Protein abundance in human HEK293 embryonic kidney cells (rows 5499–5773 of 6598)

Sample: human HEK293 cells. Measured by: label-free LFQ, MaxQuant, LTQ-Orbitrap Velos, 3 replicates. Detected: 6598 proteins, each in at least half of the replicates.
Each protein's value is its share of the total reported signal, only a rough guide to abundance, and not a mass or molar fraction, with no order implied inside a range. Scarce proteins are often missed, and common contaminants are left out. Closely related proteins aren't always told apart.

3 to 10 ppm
{"symbol": "ACAD8", "protein name": "Isobutyryl-CoA dehydrogenase, mitochondrial"}
{"symbol": "ACADS", "protein name": "Short-chain specific acyl-CoA dehydrogenase, mitochondrial"}
{"symbol": "ADAT2", "protein name": "tRNA-specific adenosine deaminase 2"}
{"symbol": "ADCY9", "protein name": "Adenylate cyclase type 9"}
{"symbol": "ADNP2", "protein name": "Activity-dependent neuroprotector homeobox protein 2"}
{"symbol": "AFG1L", "protein name": "AFG1-like ATPase"}
{"symbol": "AGGF1", "protein name": "Angiogenic factor with G patch and FHA domains 1"}
{"symbol": "AGO3", "protein name": "Protein argonaute-3"}
{"symbol": "AGTRAP", "protein name": "Type-1 angiotensin II receptor-associated protein"}
{"symbol": "AHCYL2", "protein name": "Adenosylhomocysteinase 3"}
{"symbol": "ALKBH6", "protein name": "Probable RNA/DNA demethylase ALKBH6"}
{"symbol": "ALKBH7", "protein name": "Alpha-ketoglutarate-dependent dioxygenase alkB homolog 7, mitochondrial"}
{"symbol": "ANAPC13", "protein name": "Anaphase-promoting complex subunit 13"}
{"symbol": "AP1G2", "protein name": "AP-1 complex subunit gamma-like 2"}
{"symbol": "AP4B1", "protein name": "AP-4 complex subunit beta-1"}
{"symbol": "ARAP2", "protein name": "Arf-GAP with Rho-GAP domain, ANK repeat and PH domain-containing protein 2"}
{"symbol": "ARHGAP8", "protein name": "Rho GTPase-activating protein 8"}
{"symbol": "ARHGEF17", "protein name": "Rho guanine nucleotide exchange factor 17"}
{"symbol": "ARL15", "protein name": "ADP-ribosylation factor-like protein 15"}
{"symbol": "ARMH3", "protein name": "Armadillo-like helical domain-containing protein 3"}
{"symbol": "ATG4C", "protein name": "Cysteine protease ATG4C"}
{"symbol": "ATP7A", "protein name": "Copper-transporting ATPase 1"}
{"symbol": "B4DXB9", "protein name": "cDNA FLJ58300, highly similar to Seryl-tRNA synthetase, mitochondrial (EC 6.1.1.11)"}
{"symbol": "BCAM", "protein name": "Basal cell adhesion molecule"}
{"symbol": "BCAS3", "protein name": "BCAS3 microtubule associated cell migration factor"}
{"symbol": "BCLAF3", "protein name": "BCLAF1 and THRAP3 family member 3"}
{"symbol": "BET1", "protein name": "BET1 homolog"}
{"symbol": "BLOC1S2", "protein name": "Biogenesis of lysosome-related organelles complex 1 subunit 2"}
{"symbol": "BRF1", "protein name": "Transcription factor IIIB 90 kDa subunit"}
{"symbol": "BRWD1", "protein name": "Bromodomain and WD repeat-containing protein 1"}
{"symbol": "C1GALT1C1", "protein name": "C1GALT1-specific chaperone 1"}
{"symbol": "C8orf82", "protein name": "UPF0598 protein C8orf82"}
{"symbol": "CALCOCO2", "protein name": "Calcium-binding and coiled-coil domain-containing protein 2"}
{"symbol": "CBLL1", "protein name": "E3 ubiquitin-protein ligase Hakai"}
{"symbol": "CCDC137", "protein name": "Coiled-coil domain-containing protein 137"}
{"symbol": "CCDC59", "protein name": "Thyroid transcription factor 1-associated protein 26"}
{"symbol": "CCDC85C", "protein name": "Coiled-coil domain-containing protein 85C"}
{"symbol": "CCDC91", "protein name": "Coiled-coil domain-containing protein 91"}
{"symbol": "CCNYL1", "protein name": "Cyclin-Y-like protein 1"}
{"symbol": "CDC25C", "protein name": "M-phase inducer phosphatase 3"}
{"symbol": "CDCA3", "protein name": "Cell division cycle-associated protein 3"}
{"symbol": "CDCA7L", "protein name": "Cell division cycle-associated 7-like protein"}
{"symbol": "CDS2", "protein name": "Phosphatidate cytidylyltransferase 2"}
{"symbol": "CENPQ", "protein name": "Centromere protein Q"}
{"symbol": "CEP250", "protein name": "Centrosome-associated protein CEP250"}
{"symbol": "CEP78", "protein name": "Centrosomal protein of 78 kDa"}
{"symbol": "CERCAM", "protein name": "Inactive glycosyltransferase 25 family member 3"}
{"symbol": "CES2", "protein name": "Cocaine esterase"}
{"symbol": "CHD9", "protein name": "Chromodomain-helicase-DNA-binding protein 9"}
{"symbol": "CHMP1B", "protein name": "Charged multivesicular body protein 1b"}
{"symbol": "CHST14", "protein name": "Carbohydrate sulfotransferase 14"}
{"symbol": "CHSY1", "protein name": "Chondroitin sulfate synthase 1"}
{"symbol": "CLK4", "protein name": "Dual specificity protein kinase CLK4"}
{"symbol": "CLP1", "protein name": "Polyribonucleotide 5'-hydroxyl-kinase Clp1"}
{"symbol": "CNTRL", "protein name": "Centriolin"}
{"symbol": "COL14A1", "protein name": "Collagen alpha-1(XIV) chain"}
{"symbol": "COMMD5", "protein name": "COMM domain-containing protein 5"}
{"symbol": "COQ6", "protein name": "Ubiquinone biosynthesis monooxygenase COQ6, mitochondrial"}
{"symbol": "CPEB4", "protein name": "Cytoplasmic polyadenylation element-binding protein 4"}
{"symbol": "CTSH", "protein name": "Pro-cathepsin H"}
{"symbol": "CYHR1", "protein name": "Cysteine and histidine-rich protein 1"}
{"symbol": "D2HGDH", "protein name": "D-2-hydroxyglutarate dehydrogenase, mitochondrial"}
{"symbol": "DBF4", "protein name": "Protein DBF4 homolog A"}
{"symbol": "DENND3", "protein name": "DENN domain-containing protein 3"}
{"symbol": "DENND6A", "protein name": "Protein DENND6A"}
{"symbol": "DERL1", "protein name": "Derlin-1"}
{"symbol": "DGKA", "protein name": "Diacylglycerol kinase alpha"}
{"symbol": "DGKE", "protein name": "Diacylglycerol kinase epsilon"}
{"symbol": "DLGAP4", "protein name": "Disks large-associated protein 4"}
{"symbol": "DNAJA4", "protein name": "DnaJ homolog subfamily A member 4"}
{"symbol": "DNAJC12", "protein name": "DnaJ homolog subfamily C member 12"}
{"symbol": "DNAJC25", "protein name": "DnaJ homolog subfamily C member 25"}
{"symbol": "DNTTIP1", "protein name": "Deoxynucleotidyltransferase terminal-interacting protein 1"}
{"symbol": "DPYD", "protein name": "Dihydropyrimidine dehydrogenase [NADP(+)]"}
{"symbol": "ENPP4", "protein name": "Bis(5'-adenosyl)-triphosphatase ENPP4"}
{"symbol": "EPG5", "protein name": "Ectopic P granules protein 5 homolog"}
{"symbol": "ERGIC3", "protein name": "Endoplasmic reticulum-Golgi intermediate compartment protein 3"}
{"symbol": "EVI5L", "protein name": "EVI5-like protein"}
{"symbol": "FADD", "protein name": "FAS-associated death domain protein"}
{"symbol": "FAM120C", "protein name": "Constitutive coactivator of PPAR-gamma-like protein 2"}
{"symbol": "FAM221A", "protein name": "Protein FAM221A"}
{"symbol": "FAM83H", "protein name": "Protein FAM83H"}
{"symbol": "FBXO4", "protein name": "F-box only protein 4"}
{"symbol": "FBXW9", "protein name": "F-box/WD repeat-containing protein 9"}
{"symbol": "FCF1", "protein name": "rRNA-processing protein FCF1 homolog"}
{"symbol": "FERRY3", "protein name": "Ferry endosomal RAB5 effector complex subunit 3"}
{"symbol": "FGD1", "protein name": "FYVE, RhoGEF and PH domain-containing protein 1"}
{"symbol": "FMNL3", "protein name": "Formin-like protein 3"}
{"symbol": "FOXO3", "protein name": "Forkhead box protein O3"}
{"symbol": "FOXP4", "protein name": "Forkhead box protein P4"}
{"symbol": "GALNT1", "protein name": "Polypeptide N-acetylgalactosaminyltransferase 1"}
{"symbol": "GALNT16", "protein name": "Polypeptide N-acetylgalactosaminyltransferase 16"}
{"symbol": "GAS2", "protein name": "Growth arrest-specific protein 2"}
{"symbol": "GBA2", "protein name": "Non-lysosomal glucosylceramidase"}
{"symbol": "GDAP2", "protein name": "Ganglioside-induced differentiation-associated protein 2"}
{"symbol": "GEMIN7", "protein name": "Gem-associated protein 7"}
{"symbol": "GMIP", "protein name": "GEM-interacting protein"}
{"symbol": "GNG5", "protein name": "Guanine nucleotide-binding protein G(I)/G(S)/G(O) subunit gamma-5"}
{"symbol": "GNPTAB", "protein name": "N-acetylglucosamine-1-phosphotransferase subunits alpha/beta"}
{"symbol": "GOLGA7", "protein name": "Golgin subfamily A member 7"}
{"symbol": "GON4L", "protein name": "GON-4-like protein"}
{"symbol": "GORAB", "protein name": "RAB6-interacting golgin"}
{"symbol": "GPAA1", "protein name": "GPI-anchor transamidase component GPAA1"}
{"symbol": "GPAT3", "protein name": "Glycerol-3-phosphate acyltransferase 3"}
{"symbol": "GRK3", "protein name": "G protein-coupled receptor kinase 3"}
{"symbol": "GRK5", "protein name": "G protein-coupled receptor kinase 5"}
{"symbol": "GRN", "protein name": "Progranulin"}
{"symbol": "GSDME", "protein name": "Gasdermin-E"}
{"symbol": "GSTT2", "protein name": "Glutathione S-transferase theta-2"}
{"symbol": "GTF2A1", "protein name": "Transcription initiation factor IIA subunit 1"}
{"symbol": "H1-3", "protein name": "Histone H1.3"}
{"symbol": "HABP4", "protein name": "Intracellular hyaluronan-binding protein 4"}
{"symbol": "HAUS5", "protein name": "HAUS augmin-like complex subunit 5"}
{"symbol": "HDAC4", "protein name": "Histone deacetylase 4"}
{"symbol": "HIKESHI", "protein name": "Protein Hikeshi"}
{"symbol": "HLA-C", "protein name": "HLA class I histocompatibility antigen, C alpha chain"}
{"symbol": "HMG20B", "protein name": "SWI/SNF-related matrix-associated actin-dependent regulator of chromatin subfamily E member 1-related"}
{"symbol": "HPS6", "protein name": "BLOC-2 complex member HPS6"}
{"symbol": "IFT57", "protein name": "Intraflagellar transport protein 57 homolog"}
{"symbol": "IPMK", "protein name": "Inositol polyphosphate multikinase"}
{"symbol": "IRF5", "protein name": "Interferon regulatory factor 5"}
{"symbol": "ISCA1", "protein name": "Iron-sulfur cluster assembly 1 homolog, mitochondrial"}
{"symbol": "ITFG1", "protein name": "T-cell immunomodulatory protein"}
{"symbol": "ITGB3BP", "protein name": "Centromere protein R"}
{"symbol": "ITPRIP", "protein name": "Inositol 1,4,5-trisphosphate receptor-interacting protein"}
{"symbol": "JADE3", "protein name": "Protein Jade-3"}
{"symbol": "JMY", "protein name": "Junction-mediating and -regulatory protein"}
{"symbol": "KATNAL1", "protein name": "Katanin p60 ATPase-containing subunit A-like 1"}
{"symbol": "KBTBD11", "protein name": "Kelch repeat and BTB domain-containing protein 11"}
{"symbol": "KRAS", "protein name": "GTPase KRas"}
{"symbol": "KSR1", "protein name": "Kinase suppressor of Ras 1"}
{"symbol": "LDB1", "protein name": "LIM domain-binding protein 1"}
{"symbol": "LETMD1", "protein name": "LETM1 domain-containing protein 1"}
{"symbol": "LPCAT3", "protein name": "Lysophospholipid acyltransferase 5"}
{"symbol": "LPGAT1", "protein name": "Acyl-CoA:lysophosphatidylglycerol acyltransferase 1"}
{"symbol": "LRP8", "protein name": "Low-density lipoprotein receptor-related protein 8"}
{"symbol": "LRRC8E", "protein name": "Volume-regulated anion channel subunit LRRC8E"}
{"symbol": "LRSAM1", "protein name": "E3 ubiquitin-protein ligase LRSAM1"}
{"symbol": "MAN2C1", "protein name": "Alpha-mannosidase 2C1"}
{"symbol": "MAP7", "protein name": "Ensconsin"}
{"symbol": "MAPRE3", "protein name": "Microtubule-associated protein RP/EB family member 3"}
{"symbol": "MARF1", "protein name": "Meiosis regulator and mRNA stability factor 1"}
{"symbol": "MARVELD2", "protein name": "MARVEL domain-containing protein 2"}
{"symbol": "MAST2", "protein name": "Microtubule-associated serine/threonine-protein kinase 2"}
{"symbol": "MCRS1", "protein name": "Microspherule protein 1"}
{"symbol": "MDP1", "protein name": "Magnesium-dependent phosphatase 1"}
{"symbol": "MECOM", "protein name": "Histone-lysine N-methyltransferase MECOM"}
{"symbol": "MED22", "protein name": "Mediator of RNA polymerase II transcription subunit 22"}
{"symbol": "MED29", "protein name": "Mediator of RNA polymerase II transcription subunit 29"}
{"symbol": "MGST2", "protein name": "Microsomal glutathione S-transferase 2"}
{"symbol": "MON1B", "protein name": "Vacuolar fusion protein MON1 homolog B"}
{"symbol": "MRPS12", "protein name": "Small ribosomal subunit protein uS12m"}
{"symbol": "MRRF", "protein name": "Ribosome-recycling factor, mitochondrial"}
{"symbol": "MT-ND5", "protein name": "NADH-ubiquinone oxidoreductase chain 5"}
{"symbol": "MTM1", "protein name": "Myotubularin"}
{"symbol": "MTRES1", "protein name": "Mitochondrial transcription rescue factor 1"}
{"symbol": "MTUS1", "protein name": "Microtubule-associated tumor suppressor 1"}
{"symbol": "MVB12A", "protein name": "Multivesicular body subunit 12A"}
{"symbol": "MYL1", "protein name": "Myosin light chain 1/3, skeletal muscle isoform"}
{"symbol": "MYORG", "protein name": "Myogenesis-regulating glycosidase"}
{"symbol": "MZB1", "protein name": "Marginal zone B- and B1-cell-specific protein"}
{"symbol": "MZT1", "protein name": "Mitotic-spindle organizing protein 1"}
{"symbol": "NCEH1", "protein name": "Neutral cholesterol ester hydrolase 1"}
{"symbol": "NEO1", "protein name": "Neogenin"}
{"symbol": "NFIA", "protein name": "Nuclear factor 1 A-type"}
{"symbol": "NGRN", "protein name": "Neugrin"}
{"symbol": "NPRL3", "protein name": "GATOR1 complex protein NPRL3"}
{"symbol": "NQO2", "protein name": "Ribosyldihydronicotinamide dehydrogenase [quinone]"}
{"symbol": "NR2C2", "protein name": "Nuclear receptor subfamily 2 group C member 2"}
{"symbol": "NRBF2", "protein name": "Nuclear receptor-binding factor 2"}
{"symbol": "NSMAF", "protein name": "Protein FAN"}
{"symbol": "NUMBL", "protein name": "Numb-like protein"}
{"symbol": "OAS3", "protein name": "2'-5'-oligoadenylate synthase 3"}
{"symbol": "OIP5", "protein name": "Protein Mis18-beta"}
{"symbol": "OPTN", "protein name": "Optineurin"}
{"symbol": "OTULINL", "protein name": "Inactive ubiquitin thioesterase OTULINL"}
{"symbol": "PARD6B", "protein name": "Partitioning defective 6 homolog beta"}
{"symbol": "PDE3B", "protein name": "cGMP-inhibited 3',5'-cyclic phosphodiesterase 3B"}
{"symbol": "PDZD11", "protein name": "PDZ domain-containing protein 11"}
{"symbol": "PFKFB3", "protein name": "6-phosphofructo-2-kinase/fructose-2,6-bisphosphatase 3"}
{"symbol": "PHLDB2", "protein name": "Pleckstrin homology-like domain family B member 2"}
{"symbol": "PIGA", "protein name": "Phosphatidylinositol N-acetylglucosaminyltransferase subunit A"}
{"symbol": "PIK3CB", "protein name": "Phosphatidylinositol 4,5-bisphosphate 3-kinase catalytic subunit beta isoform"}
{"symbol": "PIK3R2", "protein name": "Phosphatidylinositol 3-kinase regulatory subunit beta"}
{"symbol": "PISD", "protein name": "Phosphatidylserine decarboxylase proenzyme, mitochondrial"}
{"symbol": "PITPNC1", "protein name": "Cytoplasmic phosphatidylinositol transfer protein 1"}
{"symbol": "PLA2G15", "protein name": "Lysosomal phospholipase A and acyltransferase"}
{"symbol": "PLBD1", "protein name": "Phospholipase B-like 1"}
{"symbol": "PLCB4", "protein name": "1-phosphatidylinositol 4,5-bisphosphate phosphodiesterase beta-4"}
{"symbol": "PLCH1", "protein name": "1-phosphatidylinositol 4,5-bisphosphate phosphodiesterase eta-1"}
{"symbol": "PLEKHG3", "protein name": "Pleckstrin homology domain-containing family G member 3"}
{"symbol": "PNPLA2", "protein name": "Patatin-like phospholipase domain-containing protein 2"}
{"symbol": "POLI", "protein name": "DNA polymerase iota"}
{"symbol": "POLR3K", "protein name": "DNA-directed RNA polymerase III subunit RPC10"}
{"symbol": "POMT2", "protein name": "Protein O-mannosyl-transferase 2"}
{"symbol": "PPP1CC", "protein name": "Serine/threonine-protein phosphatase PP1-gamma catalytic subunit"}
{"symbol": "PPP1R3D", "protein name": "Protein phosphatase 1 regulatory subunit 3D"}
{"symbol": "PRAF2", "protein name": "PRA1 family protein 2"}
{"symbol": "PRTFDC1", "protein name": "Phosphoribosyltransferase domain-containing protein 1"}
{"symbol": "PTPRG", "protein name": "Receptor-type tyrosine-protein phosphatase gamma"}
{"symbol": "PTPRK", "protein name": "Receptor-type tyrosine-protein phosphatase kappa"}
{"symbol": "RAB39A", "protein name": "Ras-related protein Rab-39A"}
{"symbol": "RFT1", "protein name": "Man(5)GlcNAc(2)-PP-dolichol translocation protein RFT1"}
{"symbol": "RHBDF2", "protein name": "Inactive rhomboid protein 2"}
{"symbol": "RIPOR2", "protein name": "Rho family-interacting cell polarization regulator 2"}
{"symbol": "RNF13", "protein name": "E3 ubiquitin-protein ligase RNF13"}
{"symbol": "RNF7", "protein name": "RING-box protein 2"}
{"symbol": "ROMO1", "protein name": "Reactive oxygen species modulator 1"}
{"symbol": "ROR2", "protein name": "Tyrosine-protein kinase transmembrane receptor ROR2"}
{"symbol": "RREB1", "protein name": "Ras-responsive element-binding protein 1"}
{"symbol": "RTN3", "protein name": "Reticulon-3"}
{"symbol": "RUFY2", "protein name": "RUN and FYVE domain-containing protein 2"}
{"symbol": "RUFY3", "protein name": "Protein RUFY3"}
{"symbol": "SATB2", "protein name": "DNA-binding protein SATB2"}
{"symbol": "SCO1", "protein name": "Protein SCO1 homolog, mitochondrial"}
{"symbol": "SDC4", "protein name": "Syndecan-4"}
{"symbol": "SDE2", "protein name": "Splicing regulator SDE2"}
{"symbol": "SELENOS", "protein name": "Selenoprotein S"}
{"symbol": "SEPTIN5", "protein name": "Septin-5"}
{"symbol": "SERINC3", "protein name": "Serine incorporator 3"}
{"symbol": "SETMAR", "protein name": "Histone-lysine N-methyltransferase SETMAR"}
{"symbol": "SEZ6L2", "protein name": "Seizure 6-like protein 2"}
{"symbol": "SH2B1", "protein name": "SH2B adapter protein 1"}
{"symbol": "SH3GL2", "protein name": "Endophilin-A1"}
{"symbol": "SHQ1", "protein name": "Protein SHQ1 homolog"}
{"symbol": "SLC27A3", "protein name": "Long-chain fatty acid transport protein 3"}
{"symbol": "SLC29A1", "protein name": "Equilibrative nucleoside transporter 1"}
{"symbol": "SLC6A8", "protein name": "Sodium- and chloride-dependent creatine transporter 1"}
{"symbol": "SNX24", "protein name": "Sorting nexin-24"}
{"symbol": "SNX8", "protein name": "Sorting nexin-8"}
{"symbol": "SOWAHC", "protein name": "Ankyrin repeat domain-containing protein SOWAHC"}
{"symbol": "SPIN2A/SPIN2B", "protein name": "Spindlin-2A"}
{"symbol": "SQLE", "protein name": "Squalene monooxygenase"}
{"symbol": "SRCIN1", "protein name": "SRC kinase signaling inhibitor 1"}
{"symbol": "STK25", "protein name": "Serine/threonine-protein kinase 25"}
{"symbol": "STX3", "protein name": "Syntaxin-3"}
{"symbol": "SYVN1", "protein name": "E3 ubiquitin-protein ligase synoviolin"}
{"symbol": "TAB2", "protein name": "TGF-beta-activated kinase 1 and MAP3K7-binding protein 2"}
{"symbol": "TAF1", "protein name": "Transcription initiation factor TFIID subunit 1"}
{"symbol": "TAF1C", "protein name": "TATA box-binding protein-associated factor RNA polymerase I subunit C"}
{"symbol": "TANC2", "protein name": "Protein TANC2"}
{"symbol": "TAPBP", "protein name": "Tapasin"}
{"symbol": "TATDN3", "protein name": "Deoxyribonuclease TATDN3"}
{"symbol": "TAX1BP1", "protein name": "Tax1-binding protein 1"}
{"symbol": "TEAD1", "protein name": "Transcriptional enhancer factor TEF-1"}
{"symbol": "TFAP4", "protein name": "Transcription factor AP-4"}
{"symbol": "THUMPD2", "protein name": "U6 snRNA (guanine-N(2))-methyltransferase THUMPD2"}
{"symbol": "TIPIN", "protein name": "TIMELESS-interacting protein"}
{"symbol": "TMCO1", "protein name": "Calcium load-activated calcium channel"}
{"symbol": "TMEM223", "protein name": "Transmembrane protein 223"}
{"symbol": "TMEM230", "protein name": "Transmembrane protein 230"}
{"symbol": "TMEM39A", "protein name": "Transmembrane protein 39A"}
{"symbol": "TMUB2", "protein name": "Transmembrane and ubiquitin-like domain-containing protein 2"}
{"symbol": "TPRG1L", "protein name": "Tumor protein p63-regulated gene 1-like protein"}
{"symbol": "TRAF6", "protein name": "TNF receptor-associated factor 6"}
{"symbol": "TRIM3", "protein name": "Tripartite motif-containing protein 3"}
{"symbol": "TRMT13", "protein name": "tRNA:m(4)X modification enzyme TRM13 homolog"}
{"symbol": "TUBA4A", "protein name": "Tubulin alpha-4A chain"}
{"symbol": "TUBA8", "protein name": "Tubulin alpha-8 chain"}
{"symbol": "TWNK", "protein name": "Twinkle mtDNA helicase"}
{"symbol": "TYMP", "protein name": "Thymidine phosphorylase"}
{"symbol": "TYW1/TYW1B", "protein name": "S-adenosyl-L-methionine-dependent tRNA 4-demethylwyosine synthase TYW1"}
{"symbol": "UBE2F", "protein name": "NEDD8-conjugating enzyme UBE2F"}
{"symbol": "UGGT2", "protein name": "UDP-glucose:glycoprotein glucosyltransferase 2"}
{"symbol": "UQCRQ", "protein name": "Cytochrome b-c1 complex subunit 8"}
{"symbol": "USP38", "protein name": "Ubiquitin carboxyl-terminal hydrolase 38"}
{"symbol": "VRK3", "protein name": "Serine/threonine-protein kinase VRK3"}
{"symbol": "WASF2", "protein name": "Actin-binding protein WASF2"}
{"symbol": "WDR53", "protein name": "WD repeat-containing protein 53"}
{"symbol": "WDR54", "protein name": "WD repeat-containing protein 54"}
{"symbol": "WFS1", "protein name": "Wolframin"}
{"symbol": "YPEL5", "protein name": "Protein yippee-like 5"}
{"symbol": "ZFYVE1", "protein name": "Zinc finger FYVE domain-containing protein 1"}
{"symbol": "ZNF574", "protein name": "Zinc finger protein 574"}
{"symbol": "ZNF687", "protein name": "Zinc finger protein 687"}